# UCK1 Uridine-cytidine kinase 1 in Macaca fascicularis [Q4R4K2]

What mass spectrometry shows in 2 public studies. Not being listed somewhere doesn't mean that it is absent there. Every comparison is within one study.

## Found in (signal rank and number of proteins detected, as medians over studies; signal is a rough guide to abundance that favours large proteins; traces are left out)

• liver	#2500 of 4300 (1 study)
• cerebral cortex	#2900 of 5300 (1 study)
• spinal cord	#3200 of 5200 (1 study)